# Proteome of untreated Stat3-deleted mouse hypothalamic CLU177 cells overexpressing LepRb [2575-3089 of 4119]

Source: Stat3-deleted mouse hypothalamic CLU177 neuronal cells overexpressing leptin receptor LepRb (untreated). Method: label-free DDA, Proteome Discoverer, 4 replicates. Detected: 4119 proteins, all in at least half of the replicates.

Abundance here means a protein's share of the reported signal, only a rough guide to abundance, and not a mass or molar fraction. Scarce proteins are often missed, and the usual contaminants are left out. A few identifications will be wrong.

2575. Golga2	20 ppm
2576. Rnaseh2b	20 ppm
2577. Ddx20	20 ppm
2578. Ddr2	20 ppm
2579. Kctd5	20 ppm
2580. Mrpl58	20 ppm
2581. Tmx2	20 ppm
2582. Mrps18b	20 ppm
2583. Thyn1	20 ppm
2584. Nuf2	20 ppm
2585. Ptges2	20 ppm
2586. Mpi	20 ppm
2587. Mvd	20 ppm
2588. Cc2d1a	20 ppm
2589. Ppwd1	20 ppm
2590. Chmp3	20 ppm
2591. Dpm3	20 ppm
2592. Kti12	20 ppm
2593. Mrpl38	20 ppm
2594. Gopc	20 ppm
2595. Mme	20 ppm
2596. Sumo3	20 ppm
2597. Rcn3	20 ppm
2598. Tex10	20 ppm
2599. Uchl1	20 ppm
2600. Cpsf7	20 ppm
2601. Aebp1	20 ppm
2602. Necap2	19 ppm
2603. Hmmr	19 ppm
2604. Ints14	19 ppm
2605. Zfp36l2	19 ppm
2606. Armc10	19 ppm
2607. Ccdc86	19 ppm
2608. Stx7	19 ppm
2609. Tsnax	19 ppm
2610. Uck1	19 ppm
2611. Melk	19 ppm
2612. Pak1	19 ppm
2613. Atp6v0c	19 ppm
2614. Ccnb1	19 ppm
2615. Rmdn3	19 ppm
2616. Galnt2	19 ppm
2617. Bccip	19 ppm
2618. Arid1a	19 ppm
2619. Gmppb	19 ppm
2620. Zc3h4	19 ppm
2621. Acadm	19 ppm
2622. Mis12	19 ppm
2623. Med4	19 ppm
2624. Klc2	19 ppm
2625. Itpr3	19 ppm
2626. Triobp	19 ppm
2627. Yipf5	19 ppm
2628. Baz1a	19 ppm
2629. Mmtag2	19 ppm
2630. Spcs2	19 ppm
2631. Rab34	19 ppm
2632. Pfdn1	19 ppm
2633. Dr1	19 ppm
2634. Mtch1	19 ppm
2635. Pon2	18 ppm
2636. Ythdf1	18 ppm
2637. Clcc1	18 ppm
2638. H2-K1	18 ppm
2639. Pcid2	18 ppm
2640. Usp47	18 ppm
2641. Fam210a	18 ppm
2642. Nfs1	18 ppm
2643. Steep1	18 ppm
2644. Elp6	18 ppm
2645. Acbd6	18 ppm
2646. Mogs	18 ppm
2647. Aldh1l2	18 ppm
2648. Ablim1	18 ppm
2649. Vps52	18 ppm
2650. Srpk2	18 ppm
2651. Pepd	18 ppm
2652. Hypk	18 ppm
2653. Slc7a1	18 ppm
2654. Cul4a	18 ppm
2655. Pfdn6	18 ppm
2656. Rbms1	18 ppm
2657. Mrpl9	18 ppm
2658. Ppp4r3b	18 ppm
2659. Hagh	18 ppm
2660. Far1	18 ppm
2661. Sra1	18 ppm
2662. Ttc4	18 ppm
2663. Rap1a	18 ppm
2664. Trip12	18 ppm
2665. Nle1	18 ppm
2666. Wdr18	18 ppm
2667. Nelfe	18 ppm
2668. Osbpl11	18 ppm
2669. Tor2a	18 ppm
2670. Agfg2	18 ppm
2671. Septin6	18 ppm
2672. Herc4	18 ppm
2673. Inpp1	18 ppm
2674. Msh3	18 ppm
2675. Slc1a4	18 ppm
2676. Agk	18 ppm
2677. Pip4k2b	18 ppm
2678. Psmg2	18 ppm
2679. Ptpn12	17 ppm
2680. Ltv1	17 ppm
2681. Pik3r1	17 ppm
2682. Pacsin3	17 ppm
2683. Upf2	17 ppm
2684. Brox	17 ppm
2685. Mfsd10	17 ppm
2686. Cyb5r1	17 ppm
2687. Pigt	17 ppm
2688. Tarbp2	17 ppm
2689. Gnpnat1	17 ppm
2690. Gmfb	17 ppm
2691. Timm13	17 ppm
2692. Bag1	17 ppm
2693. Fto	17 ppm
2694. Tjap1	17 ppm
2695. Trmt112	17 ppm
2696. Ppp4r1	17 ppm
2697. Ppp4r3a	17 ppm
2698. Srp19	17 ppm
2699. Ppp6r1	17 ppm
2700. Lrrc58	17 ppm
2701. Lrrc40	17 ppm
2702. Eps8l2	17 ppm
2703. Dnaaf5	17 ppm
2704. Gnaq	17 ppm
2705. Arhgap17	17 ppm
2706. Stat5b	17 ppm
2707. Trmt61a	17 ppm
2708. Utp4	17 ppm
2709. Haus7	17 ppm
2710. Pfkm	17 ppm
2711. Mnat1	17 ppm
2712. Gng10	17 ppm
2713. IntS13	17 ppm
2714. Ccn2	17 ppm
2715. Prp4k	17 ppm
2716. Lamtor1	17 ppm
2717. Mrps16	17 ppm
2718. Rps19bp1	17 ppm
2719. Stk3	17 ppm
2720. Ppp2cb	17 ppm
2721. Ndufb4	17 ppm
2722. Dok1	17 ppm
2723. Ttk	17 ppm
2724. Trappc11	17 ppm
2725. Tab1	17 ppm
2726. Tnfaip8	17 ppm
2727. Diaph3	17 ppm
2728. Slu7	17 ppm
2729. Wdr74	17 ppm
2730. Ranbp9	17 ppm
2731. Med14	17 ppm
2732. Tbl2	17 ppm
2733. Atp6v1h	17 ppm
2734. Nelfa	17 ppm
2735. Ubr2	17 ppm
2736. Suz12	16 ppm
2737. Shc1	16 ppm
2738. Cmss1	16 ppm
2739. Sestd1	16 ppm
2740. Cnot7	16 ppm
2741. Ndufa2	16 ppm
2742. Cdh4	16 ppm
2743. Ctbp2	16 ppm
2744. Sco2	16 ppm
2745. Mrpl48	16 ppm
2746. Tmem119	16 ppm
2747. Stat1	16 ppm
2748. Washc4	16 ppm
2749. Pdk3	16 ppm
2750. Pea15	16 ppm
2751. Foxc1	16 ppm
2752. Noc3l	16 ppm
2753. Jup	16 ppm
2754. Thoc3	16 ppm
2755. Tbl1x	16 ppm
2756. Pum1	16 ppm
2757. Ctsl	16 ppm
2758. Wdr48	16 ppm
2759. Ppie	16 ppm
2760. Tom1l2	16 ppm
2761. Ddx52	16 ppm
2762. Fdft1	16 ppm
2763. Fhl3	16 ppm
2764. Cd47	16 ppm
2765. Vamp3	16 ppm
2766. Sdc4	16 ppm
2767. Rnf40	16 ppm
2768. Creld2	16 ppm
2769. Flrt2	16 ppm
2770. Synj2bp	16 ppm
2771. Ncbp2	16 ppm
2772. Trmt6	16 ppm
2773. Polr2l	16 ppm
2774. Wdr26	16 ppm
2775. Pinx1	16 ppm
2776. Edc3	16 ppm
2777. Cdk9	16 ppm
2778. Dcun1d1	16 ppm
2779. Copg2	16 ppm
2780. Ccdc12	16 ppm
2781. Ascc3	16 ppm
2782. Cuedc2	16 ppm
2783. Tubb2b	16 ppm
2784. Slc7a6os	16 ppm
2785. Pdcd2	16 ppm
2786. Adgrl2	16 ppm
2787. Arfgap3	16 ppm
2788. Msln	16 ppm
2789. Dock11	16 ppm
2790. Slc27a4	16 ppm
2791. Ppif	16 ppm
2792. Pofut1	16 ppm
2793. Efnb2	16 ppm
2794. Emc4	15 ppm
2795. Morf4l1	15 ppm
2796. Cops7b	15 ppm
2797. Usp24	15 ppm
2798. Mapkapk2	15 ppm
2799. Ints10	15 ppm
2800. Tmem263	15 ppm
2801. Srfbp1	15 ppm
2802. Paxbp1	15 ppm
2803. Acta1	15 ppm
2804. F11r	15 ppm
2805. Dpf2	15 ppm
2806. Ndufa6	15 ppm
2807. Vamp7	15 ppm
2808. Ncaph2	15 ppm
2809. Pcyox1	15 ppm
2810. Ccdc25	15 ppm
2811. H6pd	15 ppm
2812. Spc24	15 ppm
2813. Scamp2	15 ppm
2814. Arl6	15 ppm
2815. Fads2	15 ppm
2816. Sptlc2	15 ppm
2817. Uba5	15 ppm
2818. Utp3	15 ppm
2819. Arhgap35	15 ppm
2820. Dapk3	15 ppm
2821. Gmpr2	15 ppm
2822. Sik3	15 ppm
2823. Znf638	15 ppm
2824. Atl2	15 ppm
2825. Pih1d1	15 ppm
2826. Stat6	15 ppm
2827. Bicd1	15 ppm
2828. Ada	15 ppm
2829. Pla2g15	15 ppm
2830. Isoc1	15 ppm
2831. Klhdc4	15 ppm
2832. Senp3	15 ppm
2833. Znf593	15 ppm
2834. Scamp1	15 ppm
2835. Nfu1	15 ppm
2836. Ttc9c	15 ppm
2837. Micos10	15 ppm
2838. Prrc1	15 ppm
2839. Banf1	15 ppm
2840. Eif4e2	15 ppm
2841. Trrap	15 ppm
2842. Plaur	15 ppm
2843. Med19	15 ppm
2844. Ints7	15 ppm
2845. Mms19	15 ppm
2846. Ndrg1	15 ppm
2847. Nudt3	15 ppm
2848. Erbin	15 ppm
2849. Trmt10a	14 ppm
2850. Tom1	14 ppm
2851. Fbln1	14 ppm
2852. Chd1	14 ppm
2853. Rab3gap1	14 ppm
2854. Mepce	14 ppm
2855. Ndufc2	14 ppm
2856. Riox2	14 ppm
2857. Pak3	14 ppm
2858. Stx5	14 ppm
2859. Mrps28	14 ppm
2860. Rpia	14 ppm
2861. Commd10	14 ppm
2862. Anapc5	14 ppm
2863. Smap	14 ppm
2864. Fadd	14 ppm
2865. Mrps30	14 ppm
2866. Ppa2	14 ppm
2867. Erap1	14 ppm
2868. Rbm26	14 ppm
2869. Atp6v1d	14 ppm
2870. Ascc2	14 ppm
2871. Fez2	14 ppm
2872. Rasa3	14 ppm
2873. Med1	14 ppm
2874. Eri1	14 ppm
2875. Adam9	14 ppm
2876. Hddc2	14 ppm
2877. Znf148	14 ppm
2878. Lgmn	14 ppm
2879. Fam91a1	14 ppm
2880. Eci2	14 ppm
2881. Coa3	14 ppm
2882. Hs2st1	14 ppm
2883. Cds2	14 ppm
2884. Rrp8	14 ppm
2885. Dnajc17	14 ppm
2886. Ptbp3	14 ppm
2887. Tsr2	14 ppm
2888. Prkcd	14 ppm
2889. Tmem165	14 ppm
2890. Prpf38b	14 ppm
2891. Nipsnap2	14 ppm
2892. Taok1	14 ppm
2893. Mrpl23	14 ppm
2894. Acbd5	14 ppm
2895. Urb1	14 ppm
2896. Tmem30a	14 ppm
2897. Gyg1	14 ppm
2898. Sigmar1	14 ppm
2899. Plpp1	14 ppm
2900. Mrpl14	13 ppm
2901. Mrpl11	13 ppm
2902. Os9	13 ppm
2903. Golt1b	13 ppm
2904. Mtarc2	13 ppm
2905. Cnot9	13 ppm
2906. Mrpl45	13 ppm
2907. Ppp6c	13 ppm
2908. Exoc5	13 ppm
2909. Ttc27	13 ppm
2910. Hsd17b11	13 ppm
2911. Impa2	13 ppm
2912. Polr1d	13 ppm
2913. Phldb2	13 ppm
2914. Ubl5	13 ppm
2915. Timm23	13 ppm
2916. Cbl	13 ppm
2917. Rhot1	13 ppm
2918. Erlin1	13 ppm
2919. Mrpl4	13 ppm
2920. Ube2g1	13 ppm
2921. Gosr1	13 ppm
2922. Nde1	13 ppm
2923. Pcbp4	13 ppm
2924. Mapre2	13 ppm
2925. Ndufaf2	13 ppm
2926. Ppp1r10	13 ppm
2927. Vps26b	13 ppm
2928. Ubfd1	13 ppm
2929. Ppp1r9b	13 ppm
2930. Aldh4a1	13 ppm
2931. Polr1g	13 ppm
2932. Gk	13 ppm
2933. Dynlrb1	13 ppm
2934. Thada	13 ppm
2935. Phip	13 ppm
2936. Mrpl2	13 ppm
2937. Sde2	13 ppm
2938. Eps8	13 ppm
2939. Fcho2	13 ppm
2940. Tprkb	13 ppm
2941. Tgfb1i1	13 ppm
2942. Nfyc	13 ppm
2943. Cgnl1	13 ppm
2944. Dennd10	13 ppm
2945. Enpp4	13 ppm
2946. Cnot3	13 ppm
2947. Zwilch	13 ppm
2948. Rhoc	13 ppm
2949. Gpn3	13 ppm
2950. Trappc5	13 ppm
2951. Abracl	13 ppm
2952. Gnao1	13 ppm
2953. Adam10	13 ppm
2954. Hmgcl	13 ppm
2955. Col4a1	13 ppm
2956. Dctn5	13 ppm
2957. Dmap1	13 ppm
2958. Tradd	13 ppm
2959. Ylpm1	13 ppm
2960. Mob4	13 ppm
2961. Pde12	12 ppm
2962. Mmgt1	12 ppm
2963. Ddhd2	12 ppm
2964. Lsm14b	12 ppm
2965. Kat7	12 ppm
2966. Yes1	12 ppm
2967. Prpf18	12 ppm
2968. Mlf2	12 ppm
2969. Plgrkt	12 ppm
2970. Virma	12 ppm
2971. Galnt7	12 ppm
2972. Foxk1	12 ppm
2973. Tma16	12 ppm
2974. Scrn2	12 ppm
2975. Commd7	12 ppm
2976. Dvl2	12 ppm
2977. Cenpe	12 ppm
2978. Tox4	12 ppm
2979. Bud23	12 ppm
2980. Thbd	12 ppm
2981. Mrps11	12 ppm
2982. Tipin	12 ppm
2983. Irf2bp2	12 ppm
2984. Ppm1a	12 ppm
2985. Foxg1	12 ppm
2986. Wbp4	12 ppm
2987. Col4a2	12 ppm
2988. Asf1a	12 ppm
2989. Nagk	12 ppm
2990. Rbm5	12 ppm
2991. Tpd52	12 ppm
2992. Use1	12 ppm
2993. Ndufa5	12 ppm
2994. Tmem230	12 ppm
2995. Gpaa1	12 ppm
2996. Cpped1	12 ppm
2997. Aak1	12 ppm
2998. Tbc1d8b	12 ppm
2999. Ccnh	12 ppm
3000. Ints6	12 ppm
3001. Nacc1	12 ppm
3002. Pdcl	12 ppm
3003. Mindy3	12 ppm
3004. Isy1	12 ppm
3005. Grk2	12 ppm
3006. Gmppa	12 ppm
3007. Dus3l	12 ppm
3008. Tmem14c	12 ppm
3009. Stx4	12 ppm
3010. Ccdc167	12 ppm
3011. Ogfod1	12 ppm
3012. Sugp1	12 ppm
3013. Ube2a	12 ppm
3014. Sdc1	12 ppm
3015. Ndufb9	12 ppm
3016. Szrd1	12 ppm
3017. Heatr5b	12 ppm
3018. Bag5	12 ppm
3019. Prpsap2	12 ppm
3020. Cdca8	12 ppm
3021. Pcdhga4	12 ppm
3022. Stag1	12 ppm
3023. Cwc22	11 ppm
3024. Mrps17	11 ppm
3025. Nsrp1	11 ppm
3026. Nipsnap3b	11 ppm
3027. Minpp1	11 ppm
3028. Comtd1	11 ppm
3029. Cstf2t	11 ppm
3030. Nol12	11 ppm
3031. Kcmf1	11 ppm
3032. Ddx51	11 ppm
3033. Afg2a	11 ppm
3034. Sirt2	11 ppm
3035. Mettl13	11 ppm
3036. Exosc1	11 ppm
3037. Psmg4	11 ppm
3038. Trim32	11 ppm
3039. Ciao2b	11 ppm
3040. Ifi211	11 ppm
3041. Dbr1	11 ppm
3042. Phc2	11 ppm
3043. Zmat2	11 ppm
3044. Slc38a2	11 ppm
3045. Mrps12	11 ppm
3046. Araf	11 ppm
3047. Ufm1	11 ppm
3048. Tmem11	11 ppm
3049. Armc1	11 ppm
3050. Naf1	11 ppm
3051. Aida	11 ppm
3052. Knstrn	11 ppm
3053. Vps37b	11 ppm
3054. Mfn1	11 ppm
3055. Commd1	11 ppm
3056. Eed	11 ppm
3057. Acot13	11 ppm
3058. Stim1	11 ppm
3059. Yif1b	11 ppm
3060. Pno1	11 ppm
3061. Ndufab1	11 ppm
3062. Aup1	11 ppm
3063. Cdc40	11 ppm
3064. Mrpl54	11 ppm
3065. Pld3	11 ppm
3066. Ttc33	11 ppm
3067. Stat3	11 ppm
3068. Ccdc102a	11 ppm
3069. Serpinb2	11 ppm
3070. Wac	11 ppm
3071. Rbm34	11 ppm
3072. Ankrd52	11 ppm
3073. Prmt7	11 ppm
3074. Eng	11 ppm
3075. Sdf2	11 ppm
3076. Cc2d1b	11 ppm
3077. Tcf12	11 ppm
3078. Mrpl28	11 ppm
3079. Plxna1	11 ppm
3080. Cdk7	11 ppm
3081. Bcl7c	11 ppm
3082. Fntb	11 ppm
3083. Spout1	11 ppm
3084. Mrrf	11 ppm
3085. Serpinf1	11 ppm
3086. Fosl1	11 ppm
3087. Tbk1	11 ppm
3088. Pir	11 ppm
3089. Ergic2	11 ppm